## PRMT10, Protein arginine N-methyltransferase PRMT10, Arabidopsis thaliana

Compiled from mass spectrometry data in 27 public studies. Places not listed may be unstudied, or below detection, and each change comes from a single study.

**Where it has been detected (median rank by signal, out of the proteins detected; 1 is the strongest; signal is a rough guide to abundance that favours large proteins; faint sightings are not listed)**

root | rank 2100 of 6600 (5 studies, 1500 to 5300)
seedling | rank 2100 of 4900 (11 studies, middle half 1700 to 2400)
cultured cells | rank 1900 of 3500 (3 studies, 1000 to 3900)
cell suspension culture | rank 2300 of 4800 (1 study)
whole plant | rank 2600 of 4600 (4 studies, 1900 to 6600)
shoot | rank 3400 of 5200 (2 studies, 2800 to 4000)
seed | rank 4700 of 7800 (1 study)

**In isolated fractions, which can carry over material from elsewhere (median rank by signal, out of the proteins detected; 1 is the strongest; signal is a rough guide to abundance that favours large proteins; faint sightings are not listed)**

cell suspension culture, soluble fraction | rank 880 of 6000 (1 study)

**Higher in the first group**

Arabidopsis thaliana suspension cell cultures | phosphate vs phosphate-starved | 1.7x (n=4)

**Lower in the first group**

Arabidopsis thaliana cell suspension cultures | light-grown vs dark-grown | 1.6x (n=4)

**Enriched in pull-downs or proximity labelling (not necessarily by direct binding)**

streptavidin pull-downs from 10-day-old Arabidopsis thaliana seedlings | ACINUSΔRSB-TurboID vs TurboID-YFP control | quantified only in ACINUS ΔRSB-TurboID (n=3)